**Tetraspanin (Tsp42Ea) in Drosophila melanogaster**

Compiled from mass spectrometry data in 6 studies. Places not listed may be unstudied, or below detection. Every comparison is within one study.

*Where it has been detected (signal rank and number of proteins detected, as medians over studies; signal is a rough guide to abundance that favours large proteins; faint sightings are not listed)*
- head	#2100 of 5300 (3 studies, 1200 to 2200)
- prepupa	#4600 of 6900 (1 study)

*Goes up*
- indirect flight muscles of adult Drosophila melanogaster | salm knockdown vs wild type | 2.1-fold (n=2)

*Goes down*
- dissected guts of adult female Drosophila melanogaster | P. entomophila infection (16 h) vs uninfected | 1.5-fold (n=5)

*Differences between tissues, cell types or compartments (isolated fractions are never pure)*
- Drosophila melanogaster | jump muscle vs flight muscle | 1.5-fold lower (n=2)